Title: PC O-22:0_18:1

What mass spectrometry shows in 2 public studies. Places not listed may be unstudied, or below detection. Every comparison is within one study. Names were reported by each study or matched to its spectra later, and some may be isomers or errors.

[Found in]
• A549 cells (Homo sapiens) — 1 study
• A549 cells (Homo sapiens with Rickettsia parkeri) — 1 study
• ear skin (Mus musculus) — 1 study